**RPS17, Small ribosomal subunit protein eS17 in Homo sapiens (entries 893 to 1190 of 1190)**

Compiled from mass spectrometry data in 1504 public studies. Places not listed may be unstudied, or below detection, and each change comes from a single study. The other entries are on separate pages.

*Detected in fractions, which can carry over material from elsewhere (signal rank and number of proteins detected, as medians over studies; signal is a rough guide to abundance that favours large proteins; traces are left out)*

  PC-3 cells, membranes | rank 370 of 4600 (1 study)
  SK-BR-3 cells, membranes | rank 280 of 2500 (1 study)
  umbilical vein endothelial cells, mitochondria (Homo sapiens with Acinetobacter baumannii) | rank 290 of 2600 (1 study)
  substantia nigra, neuromelanin granules | rank 240 of 1800 (1 study)
  HL-60 cells, nucleus | rank 240 of 1600 (2 studies, 220 to 260)
  kidney organoids, cellular fraction | rank 390 of 4100 (1 study)
  cerebral cortex, microvessels | rank 470 of 6100 (1 study)
  SU-DHL-5 cells, chromatin | rank 350 of 3400 (1 study)
  MDA-MB-231 cells, membranes | rank 400 of 4300 (1 study)
  BJ fibroblasts, protein aggregates | rank 230 of 1500 (1 study)
  HEK293F cells, sucrose cushion pellet | rank 280 of 2000 (1 study)
  Jurkat cells, nucleus | rank 270 of 1900 (1 study)
  KE-37 cells, centrosomes | rank 340 of 3000 (1 study)
  SH-SY5Y cells, plasma membrane | rank 430 of 4600 (1 study)
  NLF cells, plasma membrane | rank 420 of 4300 (1 study)
  trophectoderm stem cells, nanovesicles | rank 300 of 2100 (1 study)
  coronary artery endothelial cells, nucleus | rank 220 of 1200 (1 study)
  U2OS cells, mitochondria-enriched membranes | rank 410 of 3900 (1 study)
  HEK293T cells, gel filtration complex fractions | rank 260 of 1500 (1 study)
  HCT116 cells, cytoplasm | rank 360 of 3000 (2 studies, 190 to 540)
  fibroblasts, mitochondria-enriched membranes | rank 380 of 3100 (1 study)
  liver, low-speed pellet | rank 410 of 3600 (1 study)
  NCCIT cells, membranes | rank 400 of 3400 (1 study)
  SH-SY5Y cells, extracellular neuromelanin-like granules | rank 300 of 1900 (1 study)
  metastatic melanoma tissue, extracellular vesicles | rank 540 of 6000 (1 study)
  T-47D cells, extracellular vesicles | rank 180 of 690 (1 study)
  iPSC-derived astrocytes, extracellular vesicles | rank 420 of 3600 (1 study)
  U2OS cells, nucleus | rank 350 of 2300 (2 studies, 250 to 440)
  MOLM-14 cells, extracellular vesicles | rank 390 of 2800 (1 study)
  primary NK cells, extracellular vesicles | rank 310 of 1700 (1 study)
  MM.1S cells, cell surface | rank 400 of 2900 (1 study)
  brain microvascular endothelial cells, extracellular vesicles | rank 300 of 1500 (1 study)
  foreskin fibroblasts, nucleus | rank 500 of 4500 (1 study)
  U937 cells, culture medium | rank 350 of 2100 (1 study)
  KBM-7 cells, chromatin | rank 430 of 3200 (1 study)
  fibroblasts, nucleus (Homo sapiens with Murine respirovirus) | rank 630 of 6600 (1 study)
  HEK293 cells, chromatin | rank 530 of 4500 (1 study)
  HT-1197 cells, amyloid fraction | rank 300 of 1500 (1 study)
  pancreatic stellate cells, culture medium | rank 360 of 2100 (1 study)
  HCT116 cells, nucleoli | rank 250 of 970 (1 study)
  HCT116 cells, nucleus | rank 440 of 3100 (4 studies, 300 to 960)
  NCI-H358 cells in decellularized lung scaffold, extracellular matrix extract (Homo sapiens with Rattus norvegicus) | rank 440 of 3000 (1 study)
  AMO-1 cells, cell surface | rank 440 of 3000 (2 studies, 350 to 520)
  HepG2 cells, mitochondria | rank 330 of 1700 (1 study)
  fibroblasts, nucleus | rank 660 of 6600 (1 study)
  16HBE14o- cells, microvesicles | rank 500 of 3800 (1 study)
  spinal cord, synaptoneurosomes | rank 620 of 5500 (1 study)
  HEK293T cells, FUS droplets | rank 410 of 2400 (1 study)
  SK-N-BE(2)-C cells, plasma membrane | rank 600 of 4900 (1 study)
  NCI-H358 tumoroids, extracellular matrix extract | rank 430 of 2500 (1 study)
  myeloma plasma cells, cell surface | rank 390 of 2000 (1 study)
  K562 cells, extracellular vesicles | rank 300 of 1200 (1 study)
  NBL-S cells, plasma membrane | rank 610 of 4800 (1 study)
  HEK293T cells, microsomes | rank 720 of 6400 (1 study)
  KOPN-8 cells, cell surface | rank 420 of 2100 (1 study)
  SK-N-AS cells, plasma membrane | rank 600 of 4400 (1 study)
  trophectoderm stem cells, extracellular vesicles | rank 440 of 2300 (1 study)
  IMR-5 cells, plasma membrane | rank 620 of 4500 (1 study)
  breast cancer bone metastatic cells, Dact1 condensates | rank 310 of 1100 (1 study)
  16HBE14o- cells, microvesicles (Homo sapiens with Mycobacteroides abscessus) | rank 630 of 4500 (1 study)
  PNT2 cells, membranes | rank 510 of 3000 (1 study)
  induced pluripotent stem cells, culture medium | rank 370 of 1600 (1 study)
  HaCaT cells, culture medium | rank 340 of 1300 (1 study)
  BLaER1 cells, chromatin | rank 660 of 4800 (1 study)
  HEK293T cells, mitochondria | rank 500 of 2800 (1 study)
  HD-MB03 cells, nucleus | rank 440 of 2200 (1 study)
  ascites, extracellular vesicles | rank 520 of 2900 (1 study)
  H1299 cells, nuclear inclusions | rank 560 of 3300 (1 study)
  HCT116 cells, membranes | rank 540 of 3100 (2 studies, 440 to 640)
  MEG-01 cells, secretome | rank 480 of 2300 (1 study)
  OE21 cells, culture medium | rank 340 of 1200 (1 study)
  pancreatic ductal adenocarcinoma cells, secretome | rank 560 of 3100 (1 study)
  HEK293 cells, exported nanoparticle-condensate complexes | rank 510 of 2500 (1 study)
  neuroblastoma xenograft, plasma membrane | rank 660 of 4300 (1 study)
  brain, extracellular matrix | rank 350 of 1200 (1 study)
  K562 cells, lysosomes | rank 620 of 3700 (1 study)
  MDS-L cells, nucleus | rank 510 of 2400 (1 study)
  HEK293T cells, culture medium | rank 410 of 1600 (1 study)
  SiHa cells, cytoplasm | rank 490 of 2200 (1 study)
  MCF-7 cells, extracellular vesicles | rank 510 of 2400 (2 studies, 420 to 610)
  naive pluripotent stem cells, chromatin | rank 800 of 5600 (1 study)
  HEK293T cells, extracellular vesicles | rank 530 of 2300 (4 studies, 470 to 750)
  Man-13 embryonic stem cells, culture medium | rank 530 of 2300 (1 study)
  LAPC-4 cells, extracellular vesicles | rank 830 of 5600 (1 study)
  EBV B lymphoblastoid cells, cell surface | rank 590 of 2700 (1 study)
  SH-SY5Y cells, mitochondria | rank 620 of 3000 (1 study)
  iPSC-derived motor neurons, synaptosomes | rank 660 of 3300 (1 study)
  glioblastoma cells, mitochondria-associated membranes | rank 1000 of 7500 (1 study)
  HIPEC cells, extracellular vesicles (Homo sapiens with Human betaherpesvirus 5) | rank 560 of 2300 (1 study)
  lung adenocarcinoma cell lines, membranes | rank 560 of 2200 (1 study)
  HEK293 cells, soluble fraction | rank 790 of 4300 (1 study)
  U2OS cells, chromatin | rank 800 of 4400 (2 studies, 500 to 1100)
  RS4;11 cells, cell surface | rank 620 of 2600 (1 study)
  HT-29 cells, extracellular vesicles | rank 590 of 2300 (1 study)
  virions (Human betaherpesvirus 5 with Homo sapiens) | rank 590 of 2300 (2 studies, 510 to 660)
  breast fibroblasts, extracellular vesicles | rank 530 of 1900 (1 study)
  A549 cells, early endosomes (Homo sapiens with Influenza A virus) | rank 1100 of 7400 (1 study)
  liver, RIPA-soluble fraction | rank 590 of 2200 (1 study)
  Kelly cells, plasma membrane | rank 720 of 3400 (1 study)
  T128 cells, cell surface | rank 660 of 2800 (1 study)
  skin, amyloid fibril extract | rank 540 of 1900 (1 study)
  HAP1 cells, mitochondria | rank 660 of 2700 (1 study)
  HIPEC cells, extracellular vesicles | rank 600 of 2200 (1 study)
  Caco-2 cells, culture medium | rank 570 of 2000 (1 study)
  vascular smooth muscle cells, extracellular vesicles | rank 790 of 3900 (1 study)
  appendix, lysosome-enriched fraction | rank 600 of 2100 (1 study)
  BEL-1 cells, cell surface | rank 630 of 2300 (1 study)
  SUP-B15 cells, cell surface | rank 660 of 2300 (1 study)
  HEK293 cells, mitochondria | rank 800 of 3400 (5 studies, 530 to 1000)
  iPSC-derived cortical neurons, insoluble fraction | rank 790 of 3200 (1 study)
  BV-173 cells, cell surface | rank 700 of 2500 (1 study)
  PANC-1 cells, extracellular vesicles | rank 700 of 2500 (1 study)
  TOM-1 cells, cell surface | rank 670 of 2300 (1 study)
  HCT116 cells, mitochondria | rank 730 of 2700 (1 study)
  REH cells, cell surface | rank 670 of 2300 (1 study)
  induced pluripotent stem cells, mitochondria-enriched membranes | rank 830 of 3300 (1 study)
  umbilical vein endothelial cells, mitochondria | rank 790 of 2900 (1 study)
  RPE1 cells, chromatin | rank 1000 of 4600 (1 study)
  PANC-1 cells, culture medium | rank 790 of 2800 (1 study)
  HEK293F cells, microsomes | rank 900 of 3500 (1 study)
  NB-EBC1 cells, plasma membrane | rank 1100 of 5000 (1 study)
  pancreatic cancer cell lines, culture medium | rank 980 of 4100 (1 study)
  angular gyrus, Sarkosyl-soluble fraction | rank 1000 of 4000 (1 study)
  lung cancer cell lines, culture medium | rank 1000 of 4100 (1 study)
  K562 cells, mitochondria | rank 900 of 3100 (1 study)
  K562 cells, NP-40-soluble fraction | rank 1200 of 5400 (1 study)
  RPMI 8226 cells, cell surface | rank 940 of 3400 (1 study)
  colorectal cancer cell lines, culture medium | rank 1100 of 4100 (1 study)
  SW480 cells, culture medium | rank 1000 of 3700 (2 studies, 610 to 1500)
  A549 cells, late endosomes (Homo sapiens with Influenza A virus) | rank 1500 of 7200 (1 study)
  Huh7 cells, cytoplasm | rank 1400 of 5700 (1 study)
  brain white matter, myelin | rank 1300 of 4600 (1 study)
  cancer-associated fibroblasts, culture medium | rank 1200 of 4100 (1 study)
  fibroblasts, cytosol | rank 1500 of 6100 (1 study)
  IMR-90 cells, soluble fraction | rank 1600 of 7100 (1 study)
  fibroblasts, cytosol (Homo sapiens with Murine respirovirus) | rank 1600 of 5900 (1 study)

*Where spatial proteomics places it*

  40S ribosome | U2OS cells
  ribosome | U2OS cells, SGBS adipocytes, THP-1 cells, CFBE41o- cells
  nucleus | NCI-H1568 cells, NCI-H1975 cells, NCI-H2009 cells, NCI-H727 cells

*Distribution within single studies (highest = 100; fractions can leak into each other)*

  HT-29 cells 100, induced pluripotent stem cells 79, RKO cells 55
  SD-1 cells 100, HEL92.1.7 cells 79, OCI-AML2 cells 77, MOLM-13 cells 75, down to ML-2 cells 43
  SK-BR-3 cells membranes 100, PNT2 cells membranes 59, Caco-2 cells membranes 32
  fractions of trophectoderm stem cells: whole 100, nanovesicles 52, extracellular vesicles 32
  AsPC-1 cells 100, MIA PaCa-2 cells 97, HPAC cells 94, PANC-1 cells 55, down to SW1990 cells 48
  Huh-6 cells 100, PLC/PRF/5 cells 92, HepG2 cells 90, HLF cells 87, down to SNU-387 cells 50
  pancreatic stellate cells 100, PANC-1 cells 30, PANC-1 and stellate cell co-culture 29
  pancreatic stellate cells 100, PANC-1 and stellate cell co-culture 42, PANC-1 cells 41
  bone marrow reticulocytes 100, reticulocytes 15
  fractions of HEK293T cells: microsomes 100, REEP5-positive ER membrane vesicles 56, whole 37
  fractions of HEK293T cells: microsomes 100, SEC61b-positive ER membrane vesicles 58, whole 30
  fractions of MDA-MB-231 cells: blebbisomes 100, large extracellular vesicles 61, motile vesicles 54, small extracellular vesicles 29

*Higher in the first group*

  riboflavin-deficient vs 1 µM riboflavin medium, 144 h — human A375 melanoma cells — 1.7x (n=5)
  EBV infection (2 days) vs uninfected — primary B cells isolated from human peripheral blood and cultured — 1.4x (n=3)
  EBV infection (4 days) vs uninfected — primary B cells isolated from human peripheral blood and cultured — 1.6x (n=3)
  EBV infection (7 days) vs uninfected — primary B cells isolated from human peripheral blood and cultured — 1.6x (n=3)
  EBV infection (14 days) vs uninfected — primary B cells isolated from human peripheral blood and cultured — 1.5x (n=3)
  bone marrow (immature) reticulocytes vs circulating reticulocytes — human bone marrow reticulocytes vs human circulating reticulocytes isolated from peripheral blood — 6.6x (n=4)
  triple-negative breast tumor vs matched adjacent non-tumor tissue — surgically resected breast tissue from patients with triple-negative breast cancer — 3.7x (n=9)
  48 h after BCR stimulation vs before stimulation — primary chronic lymphocytic leukemia B cells from peripheral blood of patients, cultured ex vivo — 1.7x (n=6)
  96 h after BCR stimulation vs before stimulation — primary chronic lymphocytic leukemia B cells from peripheral blood of patients, cultured ex vivo — 2.1x (n=6)
  colon tumour vs non-tumour mucosa — extracellular vesicles isolated from the interstitium of human colon tissue — 4.5x (n=10)
  colorectal cancer tumor vs adjacent normal tissue — colon tissue from colorectal cancer patients — 1.5x (n=45)
  cortical organoids (IDMA medium) vs undifferentiated iPSCs — 10-week cortical organoids differentiated from human induced pluripotent stem cells vs human induced pluripotent stem cells (UCLiOO017-A-1 line) — 2.6x (n=3)
  cortical organoids (BrainPhys medium) vs undifferentiated iPSCs — 10-week cortical organoids differentiated from human induced pluripotent stem cells vs human induced pluripotent stem cells (UCLiOO017-A-1 line) — 5x (n=3)
  conversion into adipocyte-like cells vs non-converted fibroblasts — normal human dermal fibroblasts cultured in vitro — 1.5x (n=6)
  cysteine-free medium vs complete medium (24 h) — human HEK293T cells — 1.7x (n=4)
  MG132 vs DMSO in cysteine-free medium — human HEK293T cells — 2.1x (n=4)
  MLN4924 vs DMSO in cysteine-free medium — human HEK293T cells — 1.9x (n=4)
  ATG12 knockout vs wild type — day-12 induced neurons derived from human H9 embryonic stem cells — 1.4x (n=3)
  Crohn's disease vs healthy control — intestinal biopsies (ileum or colon) from newly diagnosed, treatment-naive patients and healthy controls — 1.6x (n=67)
  JC polyomavirus infection (day 14) vs mock infection — small extracellular vesicles from the supernatant of human iPSC-derived astrocytes — 1.6x (n=4)
  JC polyomavirus infection (day 21) vs mock infection — small extracellular vesicles from the supernatant of human iPSC-derived astrocytes — 2x (n=4)
  JC polyomavirus infection (day 28) vs mock infection — small extracellular vesicles from the supernatant of human iPSC-derived astrocytes — 1.9x (n=4)
  hepatocellular carcinoma vs intrahepatic cholangiocarcinoma on normal liver — fresh-frozen tumour tissue from patients with liver or bile duct cancers — 2.4x (n=6)
  severe alcohol-related hepatitis vs healthy liver — RIPA-insoluble protein fraction of human liver tissue — 1.7x (n=11)
  CL1-5 cell line vs CL1-0 cell line — membrane proteins from human lung adenocarcinoma cell lines — 1.6x (n=3)
  fibrotic honeycomb airways vs non-fibrotic control airways — airway cells laser-microdissected from human lung tissue sections — 1.7x (n=6)
  wild-type COX4I1 cDNA vs empty vector — mitochondria isolated from COX4I1-knockout human MOLM-13 leukemia cells — 1.5x (n=3)
  12 h after enzymatic dissociation vs undissociated monolayer — human induced pluripotent stem cell-derived retinal pigment epithelium monolayers — 1.3x (n=3)
  48 h after enzymatic dissociation vs undissociated monolayer — human induced pluripotent stem cell-derived retinal pigment epithelium monolayers — 1.4x (n=3)
  psoriatic lesional skin vs healthy skin — skin biopsies of human volunteers and psoriasis patients — 2.6x (n=5)
  lesional vs normally looking skin of psoriasis patients — skin biopsies of human volunteers and psoriasis patients — 2.1x (n=5)
  type B3 thymoma vs type A thymoma — human thymus tissue — 2x (n=5)
  RAD23B siRNA vs non-targeting control siRNA, in etoposide-induced senescent cells — human WI-38 fibroblasts made senescent by etoposide treatment — 1.5x (n=4)

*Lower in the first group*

  actinomycin D + nutlin-3a vs untreated — human A549 lung carcinoma cells (lysate) — 2.9x (n=3)
  term vs second trimester gestation — extracellular vesicles isolated from human amniotic fluid — 2.3x (n=6)
  prototypic OROV BeAn infection vs mock — brain organoids derived from human induced pluripotent stem cells — 2.2x (n=3)
  novel reassortant OROV infection vs mock — brain organoids derived from human induced pluripotent stem cells — 1.8x (n=3)
  TWS119 (7 µmol/L) vs DMSO — chronically stimulated human primary CD8+ T cells expanded in culture — 2.6x (n=3)
  day 25 vs day 0 of differentiation — human cerebral organoids derived from stem cells — 1.4x (n=4)
  day 43 vs day 0 of differentiation — human cerebral organoids derived from stem cells — 1.4x (n=4)
  day 70 vs day 0 of differentiation — human cerebral organoids derived from stem cells — 1.5x (n=4)
  day 120 vs day 0 of differentiation — human cerebral organoids derived from stem cells — 1.4x (n=4)
  neurons vs neural progenitor cells — cortical neurons differentiated from human induced pluripotent stem cells vs neural progenitor cells differentiated from human induced pluripotent stem cells — 1.9x (n=6)
  FBL knockdown vs scrambled control, 96 h — cultured human cells — 1.5x (n=3)
  STM METTL3 inhibitor vs DMSO — cultured human cells — 1.3x (n=4)
  14 days of differentiation (PBS) vs undifferentiated — human neural stem cells differentiated in culture for 14 days vs human neural stem cells in culture — 2.3x (n=3)
  embryoid body differentiation vs undifferentiated stem cells — embryoid bodies differentiated from human H9 embryonic stem cells vs human H9 embryonic stem cells — 1.3x (n=3)
  embryoid body differentiation vs undifferentiated stem cells — embryoid bodies differentiated from human HS980 embryonic stem cells vs human HS980 embryonic stem cells — 1.3x (n=3)
  Barrett's esophagus vs normal esophagus — esophageal biopsies from humans — 1.6x (n=5)
  neoplastic parenchyma vs histologically healthy acinar parenchyma — microdissected parenchymal regions of pancreas from pancreatic ductal adenocarcinoma patients — 2.1x (n=9)
  heat shock vs control — crude chromatin fraction of human HEK293 cells — 2.1x (n=3)
  high-dose deoxynivalenol vs DMSO vehicle — differentiated human HepaRG hepatocyte-like cells — 1.5x (n=4)
  day 12 of hepatogenic differentiation vs day 0 undifferentiated — human induced pluripotent stem cells undergoing hepatogenic differentiation — 1.9x (n=4)
  day 12 of HC3X differentiation vs day 0 undifferentiated — human induced pluripotent stem cells undergoing hepatogenic differentiation — 2.1x (n=4)
  day 20 of HC3X differentiation vs day 0 undifferentiated — human induced pluripotent stem cells undergoing hepatogenic differentiation — 2.5x (n=4)
  HK83 Δtle5 Δglh vs wild-type HK83, both with A. actinomycetemcomitans JP2 — immortalized human gingival keratinocyte HGEK-16 cells — 2.4x (n=6)
  ATRA (10 µM, 72 h) vs no ATRA, wild type — human HL-60 cells — 1.8x (n=2)
  ionizing radiation-induced senescence vs proliferating cells — human hTERT RPE-1 retinal pigment epithelial cells — 1.5x (n=4)
  poliovirus (3 h) vs mock — polysomes isolated from human Huh7 cells — 1.6x (n=3)
  poliovirus (4 h) vs mock — polysomes isolated from human Huh7 cells — 1.7x (n=3)
  day 7 vs day 0 of differentiation — human imBMEP-A immortalized bone marrow erythroid progenitor cells — 1.8x (n=8)
  induced hepatocytes vs iPSCs, both control — induced hepatocytes differentiated from human iPSCs in culture vs human induced pluripotent stem cells — 2x (n=5)
  Ngn2-induced neurons (18 days) vs hiPSCs — human hiPSC-derived Ngn2-induced neurons vs human hiPSCs — 7.4x (n=2)
  differentiation time point 10 vs time point 1 — human iPSC-derived NGN2-induced glutamatergic neurons — 2.3x (n=2)
  day 2 vs day 0 of neuronal differentiation — H9 human embryonic stem cells differentiating into induced neurons by NGN2 induction — 1.4x (n=2)
  day 4 vs day 0 of neuronal differentiation — H9 human embryonic stem cells differentiating into induced neurons by NGN2 induction — 1.7x (n=2)
  day 6 vs day 0 of neuronal differentiation — H9 human embryonic stem cells differentiating into induced neurons by NGN2 induction — 1.8x (n=2)
  day 8 vs day 0 of neuronal differentiation — H9 human embryonic stem cells differentiating into induced neurons by NGN2 induction — 2x (n=2); this study has 2 more such comparisons
  9 days of differentiation vs undifferentiated iPSCs — human iPSC-derived NGN2-induced glial-free excitatory neurons (igNeurons) differentiated from iPSCs — 3.7x (n=3)
  day 40 neurons vs undifferentiated iPSCs — human iPSC-derived NGN2-induced glial-free excitatory neurons (igNeurons) differentiated from iPSCs — 6.4x (n=3)
  day 7 of neuronal induction vs undifferentiated iPSCs — human iPSC-derived cells carrying doxycycline-inducible NGN2, cultured feeder-free — 2x (n=3)
  day 14 of neuronal induction vs undifferentiated iPSCs — human iPSC-derived cells carrying doxycycline-inducible NGN2, cultured feeder-free — 2.2x (n=3)
  day 17 of differentiation vs day 0 — human induced pluripotent stem cells differentiated into keratinocytes in culture — 1.7x (n=5)
  day 5 vs day 0 of doxycycline-induced NGN3 differentiation — human NGN3-inducible iPSC-derived neurons (NGN3m line) differentiated in culture — 1.6x (n=3)
  day 5 vs day 3 of doxycycline-induced NGN3 differentiation — human NGN3-inducible iPSC-derived neurons (NGN3m line) differentiated in culture — 1.5x (n=3)
  day 11 of differentiation vs day 0 iPSCs — human Ff-I01 iPSCs differentiated into hepatocyte-like cells in 2D culture — 1.8x (n=3)
  day 13 of differentiation vs day 0 iPSCs — human Ff-I01 iPSCs differentiated into hepatocyte-like cells in 2D culture — 2.4x (n=3)
  day 17 of differentiation vs day 0 iPSCs — human Ff-I01 iPSCs differentiated into hepatocyte-like cells in 2D culture — 3.7x (n=2)
  day 21 of differentiation vs day 0 iPSCs — human Ff-I01 iPSCs differentiated into hepatocyte-like cells in 2D culture — 2.1x (n=3)
  apical-out suspension culture vs Matrigel culture, both in differentiation medium for 6 days — human jejunal enteroids derived from adult stem cells — 1.6x (n=4)
  differentiation day 1 (24 h) vs proliferating myoblasts (day -1) — immortalized human KM155C25 skeletal muscle satellite cells — 1.5x (n=3)
  differentiation day 2 (48 h) vs proliferating myoblasts (day -1) — immortalized human KM155C25 skeletal muscle satellite cells — 1.4x (n=3)
  differentiation day 3 (72 h) vs proliferating myoblasts (day -1) — immortalized human KM155C25 skeletal muscle satellite cells — 2.1x (n=3)
  differentiation day 4 (96 h) vs proliferating myoblasts (day -1) — immortalized human KM155C25 skeletal muscle satellite cells — 2.4x (n=3)
  compound T (48 h) vs DMSO — human LNCaP cells — 1.6x (n=3)
  day 15 of differentiation vs day 0, wild type — human LUHMES cells differentiated towards neurons in culture — 2.3x (n=3)
  STARD7 shRNA knockdown vs control shRNA — human MCF7 breast cancer cells — 1.6x (n=3)
  palbociclib (7 days) vs DMSO, in serum-containing medium — human MDA-MB-231 breast cancer cells — 1.6x (n=2)
  palbociclib (7 days) vs DMSO, serum-free medium for the last 24 h — human MDA-MB-231 breast cancer cells — 1.3x (n=3)
  differentiation time point 10 vs time point 1 — human iPSC-derived patterned motor neurons — 2.2x (n=2)
  differentiation medium vs proliferation medium — immortalized human skeletal muscle cells (7304.1 line) in differentiation medium vs immortalized human skeletal muscle cells (7304.1 line) in proliferation medium — 1.8x (n=3)
  day 21 neural stem cells vs day 0 iPSCs — 3D neural stem cell spheroids derived from human SBAD2 iPSCs by neural induction vs human SBAD2 induced pluripotent stem cells — 1.7x (n=5)
  acinar cell carcinoma vs normal — formalin-fixed paraffin-embedded pancreas tissue from people — 1.5x (n=9)
  pancreatic ductal adenocarcinoma vs normal — formalin-fixed paraffin-embedded pancreas tissue from people — 2.7x (n=9)
  500 nM brequinar (7 days) vs DMSO — human PaTu-8902 pancreatic cancer cells — 1.6x (n=3)
  5 uM brequinar (7 days) vs DMSO — human PaTu-8902 pancreatic cancer cells — 2.6x (n=3)
  5 uM brequinar (24 h) vs DMSO — human PaTu-8988T pancreatic cancer cells — 1.5x (n=3)
  prostate cancer (all five grades pooled) vs benign prostatic hyperplasia — prostate tissue from men after radical prostatectomy — 1.8x (n=5)
  day 8 vs day 0 of neuronal induction, 2D culture — human ReNcell neural stem cells differentiated into neurons — 1.6x (n=2)
  day 18 vs day 0 of neuronal induction, 2D culture — human ReNcell neural stem cells differentiated into neurons — 1.7x (n=2)
  day 18 vs day 0 of neuronal induction, 3D culture — human ReNcell neural stem cells differentiated into neurons — 1.4x (n=2)
  retinoic acid in 10% FBS for 6 days vs undifferentiated — human SH-SY5Y neuroblastoma cells — 2x (n=3)
  retinoic acid then retinoic acid plus TPA in 10% FBS for 6 days vs undifferentiated — human SH-SY5Y neuroblastoma cells — 1.8x (n=3)
  retinoic acid in 3% FBS for 6 days vs undifferentiated — human SH-SY5Y neuroblastoma cells — 2.2x (n=3)
  retinoic acid then retinoic acid plus TPA in 3% FBS for 6 days vs undifferentiated — human SH-SY5Y neuroblastoma cells — 1.7x (n=3)
  PIK3R2 siRNA vs nonspecific siRNA — human SKOV3 ovarian cancer cells — 1.6x (n=3)
  hypoxia vs normoxia, both at pH 7.4 — human SW1222 colorectal cancer cells — 2.4x (n=3)
  oxaliplatin vs untreated, both with scramble siRNA — human SW620 colorectal cancer cells — 1.9x (n=3)
  oxaliplatin vs untreated, both with OGT knockdown — human SW620 colorectal cancer cells — 3.4x (n=3)
  DON vs untreated — human U1 promonocytic cells latently infected with HIV-1 — 1.4x (n=3)
  DON plus prostratin vs untreated — human U1 promonocytic cells latently infected with HIV-1 — 1.4x (n=3)
  DON plus prostratin vs untreated — human U937 promonocytic cells — 1.4x (n=3)
  reconditioning with whole blood vs decellularized — tissue-engineered human veins — 1.3x (n=15)

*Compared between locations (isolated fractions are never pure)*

  late vs early endosomes, infected without amphotericin B — Homo sapiens A549 cells — 1.5x lower (n=3)
  milk fat globule membrane fraction vs intact milk fat globules — washed milk fat globules from human breast milk — 2.2x lower (n=12)
  nucleus vs cytosol, resting cells — Homo sapiens CD4+ T cells — 2.3x lower (n=3)
  membrane/organelle fraction vs cytosol, resting cells — Homo sapiens CD4+ T cells — 2.7x lower (n=3)
  isolated cerebral vessels vs bulk cortical tissue — cortical brain tissue of healthy adult humans — 2.2x higher (n=4)
  nucleus vs cytoplasm in mock-infected cells — Homo sapiens cultured cells — 1.9x higher (n=4)
  supermeres vs extracellular vesicle pellet, 2D culture — conditioned medium of human DiFi colorectal cancer cells — 5.5x lower (n=3)
  supermeres vs extracellular vesicle pellet, 3D culture — conditioned medium of human DiFi colorectal cancer cells — 6.1x lower (n=3)
  embryonic stem cells vs foreskin fibroblasts — Homo sapiens — 1.5x higher (n=3)
  fibroblasts vs iPSCs — Homo sapiens — 1.4x lower (n=3)
  red HAVOC partition vs bulk section — FFPE IDH-wild-type glioblastoma tissue sections — 1.6x higher (n=3)
  microsomes vs cell lysate — human HEK293T cells expressing cleavable epitope-tagged REEP5 — 2.6x higher (n=3)
  microsomes vs cell lysate — human HEK293T cells expressing cleavable epitope-tagged SEC61b — 3.2x higher (n=3)
  neurites vs somata, wild-type ZNF804A — Homo sapiens iPSC-derived cortical neurons — 2.7x higher (n=5)
  30,000 g pellet vs 10,000 g pellet — extracellular vesicles from conditioned medium of human Jurkat cells — 1.7x lower (n=3)
  100,000 g pellet vs 10,000 g pellet — extracellular vesicles from conditioned medium of human Jurkat cells — 2.6x lower (n=3)
  low-density vs normal-density neutrophils, both from G-CSF-treated donors — Homo sapiens — 3.7x higher (n=6)
  MoVes vs small EVs — extracellular vesicles from human MDA-MB-231 breast cancer cells — 1.9x higher (n=3)
  nucleus vs whole cell input — human neural stem cells — 1.5x lower (n=4)
  nucleus vs cytosol — human neural stem cells — 1.7x lower (n=4)
  islets vs exocrine tissue, non-pregnant — Homo sapiens — 2x lower (n=6)
  RKO cells vs iPSCs — Homo sapiens — 1.4x lower (n=3)
  small extracellular vesicles vs cell lysate — human SW480 colorectal cancer cells — 9.7x lower (n=3)
  large extracellular vesicles vs cell lysate — human SW480 colorectal cancer cells — 4.1x lower (n=3)
  small membrane-bound remnants vs cell lysate — human SW480 colorectal cancer cells — 1.6x lower (n=3)
  large extracellular vesicles vs cell lysate — human SW620 colorectal cancer cells — 7.5x lower (n=3)
  extruded nanovesicles vs whole cell lysate — Homo sapiens trophectoderm stem cells — 2.2x lower (n=5)
  extracellular vesicles vs whole cell lysate — Homo sapiens trophectoderm stem cells — 2.7x lower (n=6)

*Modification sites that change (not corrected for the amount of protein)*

  S113 phosphorylation (P08708): SARS-CoV-2 infection (24 h) vs mock — human A549-ACE2 cells — 24x lower (n=3)
  S113 phosphorylation (P08708): cisplatin for 24 h vs untreated, V5 control cells — human OVCAR5 ovarian cancer cells — 2.2x lower (n=4)
  S113 phosphorylation (P08708): cisplatin for 24 h vs untreated, V5-CT45 cells — human OVCAR5 ovarian cancer cells — 4.2x lower (n=4)
  S113 phosphorylation (P08708): DYRK1A(WT)-SFB overexpression vs parental — human RPE-1 retinal pigment epithelial cells — 1.3x higher (n=4)
  S113 phosphorylation (P08708): kinase-dead DYRK1A(K188R)-SFB vs wild-type DYRK1A-SFB overexpression — human RPE-1 retinal pigment epithelial cells — 1.5x lower (n=4)
  S113 phosphorylation (P08708): lipid-tethered Siglec-9 glycopolypeptide vs vehicle, both with LPS for 5 min — CMAS knockout THP-1 macrophages stimulated with LPS — 1.3x lower (n=3)